Title: Bordetella pertussis BP3498, Decarboxylase

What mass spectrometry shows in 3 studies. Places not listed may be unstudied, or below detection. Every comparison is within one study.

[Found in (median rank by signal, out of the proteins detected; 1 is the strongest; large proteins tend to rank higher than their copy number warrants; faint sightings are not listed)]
- cultured cells | no. 1500 of 2300 (1 study)

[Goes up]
- Bordetella pertussis Tohama I cultured in Steiner-Scholte medium; hfq deletion vs wild type, both in iron-replete medium: quantified only in hfq mutant iron-replete (n=4)
- Bordetella pertussis Tohama I cultured in Steiner-Scholte medium; hfq deletion vs wild type, both in iron-depleted medium: quantified only in hfq mutant iron-depleted (n=4)
- Bordetella pertussis Tohama I bacterial cells grown in Stainer-Scholte medium; JN1 rplN 5'-UTR mutant vs wild type: 1.7× (n=3)
- Bordetella pertussis Tohama I cells grown in Stainer-Scholte medium; 50 mM MgSO4 modulating conditions vs non-modulating conditions, in wild type: 2.6× (n=5)